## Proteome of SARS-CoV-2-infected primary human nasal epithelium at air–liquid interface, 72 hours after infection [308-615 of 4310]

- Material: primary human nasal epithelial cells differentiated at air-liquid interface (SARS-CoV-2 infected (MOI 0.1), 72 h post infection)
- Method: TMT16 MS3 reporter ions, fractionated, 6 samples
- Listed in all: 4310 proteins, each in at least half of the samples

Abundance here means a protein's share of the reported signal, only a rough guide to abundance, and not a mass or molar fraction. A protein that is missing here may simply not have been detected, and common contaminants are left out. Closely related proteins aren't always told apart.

Cytoplasmic dynein 2 heavy chain 1 (DYNC2H1): 0.069%; Coiled-coil domain-containing protein 170 (CCDC170): 0.069%; Ras-related protein Rab-11B (RAB11B/RAB11A): 0.069%; Bifunctional glutamate/proline--tRNA ligase (EPRS1): 0.069%; Coatomer subunit alpha (COPA): 0.069%; Large ribosomal subunit protein eL33 (RPL35A): 0.068%; Small ribosomal subunit protein eS19 (RPS19): 0.068%; Polypyrimidine tract-binding protein 1 (PTBP1): 0.068%; Actin-related protein 3 (ACTR3): 0.068%; Ferritin light chain (FTL): 0.068%; Vesicle-associated membrane protein-associated protein A (VAPA): 0.067%; Large ribosomal subunit protein uL23 (RPL23A): 0.067%; Elongation factor 1-gamma (EEF1G): 0.067%; Cytochrome c oxidase subunit 5B, mitochondrial (COX5B): 0.067%; Probable ATP-dependent RNA helicase DDX5 (DDX5): 0.066%; Actin-related protein 2/3 complex subunit 2 (ARPC2): 0.066%; Rab GDP dissociation inhibitor beta (GDI2): 0.066%.
PDZ and LIM domain protein 1 (PDLIM1): 0.066%; Large ribosomal subunit protein eL13 (RPL13): 0.065%; Ras-related protein Rab-10 (RAB10): 0.065%; Leukotriene A-4 hydrolase (LTA4H): 0.065%; Cathepsin B (CTSB): 0.065%; Tumor necrosis factor ligand superfamily member 13B (TNFSF13B): 0.065%; Glutathione synthetase (GSS): 0.064%; Sorcin (SRI): 0.064%; Echinoderm microtubule-associated protein-like 2 (EML2): 0.064%; Dynein axonemal heavy chain 9 (DNAH9): 0.064%; Amine oxidase [flavin-containing] A (MAOA): 0.063%; Isocitrate dehydrogenase [NAD] subunit alpha, mitochondrial (IDH3A): 0.063%; Small ribosomal subunit protein uS15 (RPS13): 0.063%; Protein S100-A4 (S100A4): 0.063%; Far upstream element-binding protein 1 (FUBP1): 0.063%; Acyl-coenzyme A thioesterase 1 (ACOT1/ACOT2): 0.063%; CD166 antigen (ALCAM): 0.062%.
Heterogeneous nuclear ribonucleoprotein U-like protein 2 (HNRNPUL2): 0.061%; Serine/threonine-protein phosphatase 2A 65 kDa regulatory subunit A alpha isoform (PPP2R1A): 0.061%; Galectin-3-binding protein (LGALS3BP): 0.061%; Thioredoxin-dependent peroxide reductase, mitochondrial (PRDX3): 0.061%; Cytochrome b5 (CYB5A): 0.061%; Cytochrome b-c1 complex subunit 7 (UQCRB): 0.061%; Very long-chain specific acyl-CoA dehydrogenase, mitochondrial (ACADVL): 0.061%; Calpain-13 (CAPN13): 0.061%; SH3 domain-binding glutamic acid-rich-like protein 3 (SH3BGRL3): 0.06%; Adenylate kinase isoenzyme 1 (AK1): 0.06%; ATP-binding cassette sub-family D member 3 (ABCD3): 0.06%; Large ribosomal subunit protein uL5 (RPL11): 0.06%; Small ribosomal subunit protein uS10 (RPS20): 0.06%; Small ribosomal subunit protein uS17 (RPS11): 0.06%; Protein Niban 1 (NIBAN1): 0.06%; Peroxisomal multifunctional enzyme type 2 (HSD17B4): 0.06%; Heterogeneous nuclear ribonucleoprotein D0 (HNRNPD): 0.06%.
Glyoxalase domain-containing protein 4 (GLOD4): 0.059%; Alpha-aminoadipic semialdehyde dehydrogenase (ALDH7A1): 0.059%; Myosin light polypeptide 6 (MYL6): 0.059%; Cell cycle and apoptosis regulator protein 2 (CCAR2): 0.059%; Large ribosomal subunit protein eL24 (RPL24): 0.059%; Dihydrolipoyl dehydrogenase, mitochondrial (DLD): 0.059%; Microtubule-associated protein 4 (MAP4): 0.058%; Sterol carrier protein 2 (SCP2): 0.058%; Protein Niban 2 (NIBAN2): 0.058%; Rab GDP dissociation inhibitor alpha (GDI1): 0.058%; Small ribosomal subunit protein eS7 (RPS7): 0.058%; 14-3-3 protein gamma (YWHAG): 0.057%; Heterogeneous nuclear ribonucleoprotein F (HNRNPF): 0.057%; Antiviral innate immune response effector IFIT1 (IFIT1): 0.057%; T-complex protein 1 subunit epsilon (CCT5): 0.057%; Coatomer subunit beta' (COPB2): 0.057%; Adenylate kinase 2, mitochondrial (AK2): 0.057%.
Clathrin light chain A (CLTA): 0.057%; Proteasome subunit alpha type-6 (PSMA6): 0.056%; Moesin (MSN): 0.056%; AP-1 complex subunit beta-1 (AP1B1): 0.056%; Heat shock-related 70 kDa protein 2 (HSPA2): 0.056%; Hepatoma-derived growth factor (HDGF): 0.056%; Very-long-chain enoyl-CoA reductase (TECR): 0.056%; Erlin-2 (ERLIN2): 0.056%; ATP synthase peripheral stalk subunit d, mitochondrial (ATP5PD): 0.056%; Acid ceramidase (ASAH1): 0.056%; Large ribosomal subunit protein uL1 (RPL10A): 0.056%; Aspartate aminotransferase, mitochondrial (GOT2): 0.056%; Cytochrome c oxidase subunit NDUFA4 (NDUFA4): 0.055%; Small ribosomal subunit protein eS25 (RPS25): 0.055%; Long-chain fatty acid transport protein 2 (SLC27A2): 0.055%; Cytochrome b-c1 complex subunit 1, mitochondrial (UQCRC1): 0.055%; Large ribosomal subunit protein eL34 (RPL34): 0.055%.
Cytochrome c (CYCS): 0.055%; Annexin A8 (ANXA8): 0.055%; Testis-specific gene 10 protein (TSGA10): 0.055%; Dihydrolipoyllysine-residue succinyltransferase component of 2-oxoglutarate dehydrogenase complex, mitochondrial (DLST): 0.055%; Succinate--CoA ligase [ADP/GDP-forming] subunit alpha, mitochondrial (SUCLG1): 0.054%; Calpain-2 catalytic subunit (CAPN2): 0.054%; Proteasome subunit alpha type-1 (PSMA1): 0.054%; Aspartate--tRNA ligase, cytoplasmic (DARS1): 0.054%; Tripartite motif-containing protein 29 (TRIM29): 0.054%; Ubiquitin-conjugating enzyme E2 N (UBE2N/UBE2NL): 0.053%; Myeloid leukemia factor 1 (MLF1): 0.053%; Actin-related protein 2 (ACTR2): 0.053%; cAMP-dependent protein kinase type II-alpha regulatory subunit (PRKAR2A): 0.053%; Tryptophan--tRNA ligase, cytoplasmic (WARS1): 0.053%; Eukaryotic translation initiation factor 5A-1 (EIF5A/EIF5AL1/EIF5A2): 0.053%; Phosphopentomutase (PGM2): 0.052%; Thioredoxin (TXN): 0.052%.
Thymidine phosphorylase (TYMP): 0.052%; Coronin-1B (CORO1B): 0.052%; Cytochrome b-c1 complex subunit 8 (UQCRQ): 0.052%; Proteasome subunit alpha type-7 (PSMA7): 0.052%; Annexin A11 (ANXA11): 0.052%; Annexin A7 (ANXA7): 0.052%; Transcription intermediary factor 1-beta (TRIM28): 0.052%; D-3-phosphoglycerate dehydrogenase (PHGDH): 0.052%; Plastin-3 (PLS3): 0.051%; ATP synthase peripheral stalk subunit b, mitochondrial (ATP5PB): 0.051%; Glutamine synthetase (GLUL): 0.051%; Signal transducer and activator of transcription 1-alpha/beta (STAT1): 0.051%; CD9 antigen (CD9): 0.051%; Nuclear transport factor 2 (NUTF2): 0.051%; Ribonuclease inhibitor (RNH1): 0.051%; Rho GDP-dissociation inhibitor 1 (ARHGDIA): 0.051%; Guanine nucleotide-binding protein G(i) subunit alpha-2 (GNAI2): 0.05%.
Arginine--tRNA ligase, cytoplasmic (RARS1): 0.05%; ATP-dependent 6-phosphofructokinase, platelet type (PFKP): 0.05%; Hypoxia up-regulated protein 1 (HYOU1): 0.05%; Glutamine amidotransferase-like class 1 domain-containing protein 3, mitochondrial (GATD3): 0.049%; Histone H1.4 (H1-4): 0.049%; ADP/ATP translocase 2 (SLC25A5): 0.049%; Apoptosis-inducing factor 1, mitochondrial (AIFM1): 0.049%; Histone H2AX (H2AX/H2AC1): 0.049%; Catenin beta-1 (CTNNB1): 0.049%; Annexin A3 (ANXA3): 0.048%; Small ribosomal subunit protein eS10 (RPS10): 0.048%; Serine/arginine-rich splicing factor 1 (SRSF1): 0.048%; Interferon-induced protein with tetratricopeptide repeats 2 (IFIT2): 0.048%; Alpha-actinin-1 (ACTN1): 0.048%; Histone H2A.V (H2AZ2/H2AZ1): 0.048%; Endoplasmic reticulum resident protein 29 (ERP29): 0.048%; NADH-cytochrome b5 reductase 1 (CYB5R1): 0.048%.
Proteasome subunit alpha type-3 (PSMA3): 0.048%; Hydroxyacyl-coenzyme A dehydrogenase, mitochondrial (HADH): 0.047%; Membrane-associated progesterone receptor component 1 (PGRMC1): 0.047%; Valine--tRNA ligase (VARS1): 0.047%; NAD(P) transhydrogenase, mitochondrial (NNT): 0.047%; Matrin-3 (MATR3): 0.047%; Golgi-associated plant pathogenesis-related protein 1 (GLIPR2): 0.047%; Tricarboxylate transport protein, mitochondrial (SLC25A1): 0.047%; Heterogeneous nuclear ribonucleoprotein A3 (HNRNPA3): 0.047%; Katanin p60 ATPase-containing subunit A-like 2 (KATNAL2): 0.046%; Perilipin-3 (PLIN3): 0.046%; SERPINE1 mRNA-binding protein 1 (SERBP1): 0.046%; Glycogen debranching enzyme (AGL): 0.046%; Histone H1.10 (H1-10): 0.046%; Importin subunit beta-1 (KPNB1): 0.046%; Proteasome subunit alpha type-4 (PSMA4): 0.046%; Splicing factor 3B subunit 3 (SF3B3): 0.046%.
Septin-2 (SEPTIN2): 0.045%; Spliceosome RNA helicase DDX39B (DDX39B): 0.045%; Lipopolysaccharide-responsive and beige-like anchor protein (LRBA): 0.045%; Brain acid soluble protein 1 (BASP1): 0.045%; Delta(3,5)-Delta(2,4)-dienoyl-CoA isomerase, mitochondrial (ECH1): 0.045%; Small ribosomal subunit protein uS2 (RPSA): 0.045%; Cytoskeleton-associated protein 4 (CKAP4): 0.045%; Acyl-CoA-binding protein (DBI): 0.045%; Cilia- and flagella-associated protein 20 (CFAP20): 0.045%; Asparagine--tRNA ligase, cytoplasmic (NARS1): 0.045%; EF-hand domain-containing protein D2 (EFHD2): 0.045%; Aldo-keto reductase family 1 member B10 (AKR1B10): 0.045%; Beta-hexosaminidase subunit beta (HEXB): 0.045%; Staphylococcal nuclease domain-containing protein 1 (SND1): 0.045%; Unconventional myosin-VI (MYO6): 0.045%; Interleukin enhancer-binding factor 2 (ILF2): 0.044%; Destrin (DSTN): 0.044%.
Enoyl-CoA hydratase, mitochondrial (ECHS1): 0.044%; Septin-7 (SEPTIN7): 0.044%; Calmodulin-3 (CALM3/CALM2/CALM1): 0.044%; 2'-5'-oligoadenylate synthase 2 (OAS2): 0.044%; Radial spoke head protein 9 homolog (RSPH9): 0.044%; Actin-related protein 2/3 complex subunit 1B (ARPC1B): 0.044%; DNA damage-binding protein 1 (DDB1): 0.044%; Protein S100-A9 (S100A9): 0.044%; Acidic leucine-rich nuclear phosphoprotein 32 family member A (ANP32A): 0.044%; Ras-related protein Rab-14 (RAB14): 0.044%; Sorbitol dehydrogenase (SORD): 0.044%; Nuclear mitotic apparatus protein 1 (NUMA1): 0.043%; Ras-related protein Rap-1A (RAP1A): 0.043%; ORF3a protein (ORF3a) from Severe acute respiratory syndrome coronavirus 2: 0.043%; Glutathione S-transferase A2 (GSTA2): 0.043%; Histone H1.2 (H1-2): 0.043%; DnaJ homolog subfamily B member 6 (DNAJB6): 0.042%.
Large ribosomal subunit protein eL21 (RPL21): 0.042%; EF-hand domain-containing protein 1 (EFHC1): 0.042%; 26S proteasome non-ATPase regulatory subunit 3 (PSMD3): 0.042%; S-adenosylmethionine synthase isoform type-2 (MAT2A): 0.042%; Proteasome subunit beta type-8 (PSMB8): 0.042%; Serine/arginine-rich splicing factor 3 (SRSF3): 0.042%; Serine/threonine-protein kinase TNNI3K (TNNI3K): 0.042%; Glycerol-3-phosphate dehydrogenase, mitochondrial (GPD2): 0.042%; C-1-tetrahydrofolate synthase, cytoplasmic (MTHFD1): 0.042%; CD59 glycoprotein (CD59): 0.042%; Methionine--tRNA ligase, cytoplasmic (MARS1): 0.041%; Heterogeneous nuclear ribonucleoprotein H3 (HNRNPH3): 0.041%; 26S proteasome non-ATPase regulatory subunit 2 (PSMD2): 0.041%; Intraflagellar transport protein 172 homolog (IFT172): 0.041%; Small ribosomal subunit protein uS8 (RPS15A): 0.041%; Serine/arginine-rich splicing factor 4 (SRSF4): 0.041%; Ras-related C3 botulinum toxin substrate 1 (RAC1/RAC3/RAC2): 0.04%.
Thioredoxin reductase 1, cytoplasmic (TXNRD1): 0.04%; Ras-related protein Rab-6A (RAB6A): 0.04%; Ras-related protein Rab-7a (RAB7A): 0.04%; Core histone macro-H2A.2 (MACROH2A2): 0.04%; Coatomer subunit beta (COPB1): 0.04%; Inorganic pyrophosphatase (PPA1): 0.04%; Elongation factor 1-beta (EEF1B2): 0.04%; Large ribosomal subunit protein uL6 (RPL9): 0.04%; Glutathione S-transferase 3, mitochondrial (MGST3): 0.04%; Acetyl-CoA acetyltransferase, mitochondrial (ACAT1): 0.039%; 6-phosphogluconolactonase (PGLS): 0.039%; Protein AHNAK2 (AHNAK2): 0.039%; Large ribosomal subunit protein eL32 (RPL32): 0.039%; Alanine--tRNA ligase, cytoplasmic (AARS1): 0.039%; Heterochromatin protein 1-binding protein 3 (HP1BP3): 0.039%; Enoyl-CoA delta isomerase 1, mitochondrial (ECI1): 0.039%; UMP-CMP kinase (CMPK1): 0.039%.
Large ribosomal subunit protein uL10 (RPLP0/RPLP0P6): 0.039%; Tumor-associated calcium signal transducer 2 (TACSTD2): 0.039%; High mobility group protein HMG-I/HMG-Y (HMGA1): 0.038%; Phosphoglucomutase-1 (PGM1): 0.038%; Interferon-induced protein with tetratricopeptide repeats 3 (IFIT3): 0.038%; F-actin-capping protein subunit beta (CAPZB): 0.038%; Talin-1 (TLN1): 0.038%; 14-3-3 protein beta/alpha (YWHAB): 0.037%; Calpain small subunit 1 (CAPNS1): 0.037%; Nucleosome assembly protein 1-like 4 (NAP1L4): 0.037%; ATP synthase F(1) complex subunit epsilon, mitochondrial (ATP5F1E/ATP5F1EP2): 0.037%; Small ribosomal subunit protein uS11 (RPS14): 0.037%; Dipeptidyl peptidase 1 (CTSC): 0.037%; C-X-C motif chemokine 17 (CXCL17): 0.037%; Proliferation-associated protein 2G4 (PA2G4): 0.037%; 26S proteasome regulatory subunit 10B (PSMC6): 0.037%; Septin-9 (SEPTIN9): 0.037%.
Protein ERGIC-53 (LMAN1): 0.037%; RNA-splicing ligase RtcB homolog (RTCB): 0.037%; Intraflagellar transport protein 27 homolog (IFT27): 0.037%; ATP-dependent RNA helicase DDX1 (DDX1): 0.036%; Eukaryotic translation initiation factor 4B (EIF4B): 0.036%; Aldo-keto reductase family 1 member B1 (AKR1B1): 0.036%; TATA-binding protein-associated factor 2N (TAF15): 0.036%; GTP:AMP phosphotransferase AK3, mitochondrial (AK3): 0.036%; Prostaglandin E synthase 3 (PTGES3): 0.036%; Myosin regulatory light chain 12A (MYL12A/MYL12B): 0.036%; Medium-chain specific acyl-CoA dehydrogenase, mitochondrial (ACADM): 0.036%; ATP-dependent 6-phosphofructokinase, liver type (PFKL): 0.036%; Serpin B6 (SERPINB6): 0.036%; Protein disulfide-isomerase A6 (PDIA6): 0.035%; ATP-dependent RNA helicase DHX15 (DHX15): 0.035%; Microsomal glutathione S-transferase 1 (MGST1): 0.035%; Putative protein-lysine deacylase ABHD14B (ABHD14B): 0.035%.
Aldo-keto reductase family 1 member C3 (AKR1C3): 0.035%; Large ribosomal subunit protein eL27 (RPL27): 0.035%; Unconventional myosin-Ib (MYO1B): 0.035%; Single-stranded DNA-binding protein, mitochondrial (SSBP1): 0.035%; Large ribosomal subunit protein uL29 (RPL35): 0.034%; Lysosome membrane protein 2 (SCARB2): 0.034%; Small nuclear ribonucleoprotein-associated proteins B and B' (SNRPB/SNRPN): 0.034%; ATP-dependent RNA helicase DDX3X (DDX3X): 0.034%; Delta-1-pyrroline-5-carboxylate dehydrogenase, mitochondrial (ALDH4A1): 0.034%; Succinate--CoA ligase [ADP-forming] subunit beta, mitochondrial (SUCLA2): 0.034%; Src substrate cortactin (CTTN): 0.034%; Electron transfer flavoprotein subunit beta (ETFB): 0.034%; Nucleolar protein 56 (NOP56): 0.034%; Protoporphyrinogen oxidase (PPOX): 0.034%; Heterogeneous nuclear ribonucleoprotein A0 (HNRNPA0): 0.034%; Catechol O-methyltransferase (COMT): 0.034%; RNA-binding protein 14 (RBM14): 0.034%.
Enhancer of rudimentary homolog (ERH): 0.034%; Eukaryotic translation initiation factor 3 subunit C (EIF3C/EIF3CL): 0.034%; Heterogeneous nuclear ribonucleoprotein D-like (HNRNPDL): 0.033%; Small ribosomal subunit protein eS8 (RPS8): 0.033%; THO complex subunit 4 (ALYREF): 0.033%; Dolichyl-diphosphooligosaccharide--protein glycosyltransferase 48 kDa subunit (DDOST): 0.033%; Ubiquitin-like modifier-activating enzyme 6 (UBA6): 0.033%; Anterior gradient protein 2 homolog (AGR2): 0.033%; Leucine--tRNA ligase, cytoplasmic (LARS1): 0.033%; ELAV-like protein 1 (ELAVL1): 0.033%; Copine-3 (CPNE3): 0.033%; Lactoylglutathione lyase (GLO1): 0.033%; Lysosome-associated membrane glycoprotein 1 (LAMP1): 0.033%; LIM domain only protein 7 (LMO7): 0.033%; Small ribosomal subunit protein uS12 (RPS23): 0.033%; TIR domain-containing adapter molecule 2 (TICAM2/TMED7): 0.032%; Casein kinase I isoform alpha (CSNK1A1): 0.032%.
Bcl-2-associated transcription factor 1 (BCLAF1): 0.032%; Stathmin (STMN1): 0.032%; ATP-citrate synthase (ACLY): 0.032%; Bifunctional 3'-phosphoadenosine 5'-phosphosulfate synthase 1 (PAPSS1): 0.032%; Ubiquitin thioesterase OTUB1 (OTUB1): 0.032%; Tektin-1 (TEKT1): 0.032%; Proteasome adapter and scaffold protein ECM29 (ECPAS): 0.032%; Clathrin interactor 1 (CLINT1): 0.032%; Outer dynein arm-docking complex subunit 4 (ODAD4): 0.032%; Transforming protein RhoA (RHOA): 0.032%; DnaJ homolog subfamily A member 4 (DNAJA4): 0.032%; ADP-ribosylation factor-like protein 3 (ARL3): 0.032%; Large ribosomal subunit protein eL30 (RPL30): 0.032%; 14 kDa phosphohistidine phosphatase (PHPT1): 0.031%; Phosphatidylinositol transfer protein alpha isoform (PITPNA): 0.031%; Coatomer subunit delta (ARCN1): 0.031%; Bifunctional purine biosynthesis protein ATIC (ATIC): 0.031%.
Beta-hexosaminidase subunit alpha (HEXA): 0.031%; Thioredoxin domain-containing protein 17 (TXNDC17): 0.031%.